PSME2, Proteasome activator complex subunit 2 in Bos taurus

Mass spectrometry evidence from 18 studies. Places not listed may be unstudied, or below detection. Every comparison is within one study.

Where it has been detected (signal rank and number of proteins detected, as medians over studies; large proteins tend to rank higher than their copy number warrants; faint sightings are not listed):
- soft palate epithelial cells (Bos taurus with Foot-and-mouth disease virus) | rank 170 of 2400 (1 study)
- liver | rank 170 of 720 (1 study)
- peripheral blood lymphocytes | rank 350 of 1900 (1 study)
- testis | rank 590 of 4400 (1 study)
- kidney | rank 680 of 5200 (1 study)
- rumen wall | rank 230 of 560 (1 study)
- anterior pituitary | rank 770 of 3800 (1 study)
- submandibular gland | rank 750 of 3100 (1 study)
- rumen epithelium | rank 770 of 3000 (1 study)
- MDBK cells (Bos taurus with Caprine alphaherpesvirus 1) | rank 860 of 3100 (1 study)
- arcuate nucleus | rank 1000 of 4300 (1 study)
- endometrial epithelial cells | rank 660 of 1700 (1 study)
- MDBK cells | rank 910 of 3100 (1 study)
- corpus luteum | rank 680 of 1700 (1 study)
- cumulus cells | rank 1100 of 2100 (1 study)
- milk somatic cells | rank 970 of 1500 (1 study)
- granulosa cells | rank 1600 of 4100 (1 study)
- myoblasts | rank 2000 of 4800 (1 study)

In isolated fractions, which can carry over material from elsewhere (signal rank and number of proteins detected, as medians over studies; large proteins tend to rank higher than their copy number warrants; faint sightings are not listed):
- uterine fluid, extracellular vesicles | rank 260 of 2100 (1 study)

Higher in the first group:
- corpus luteum of German Fleckvieh dairy cows; estrous cycle day 8-12 vs day 5-7: 2.1-fold (n=8)

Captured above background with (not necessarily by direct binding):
- immunoprecipitates from bovine testis; MCP21 (anti-alpha2) pull-down vs OX8 control antibody pull-down: 10-fold (n=4)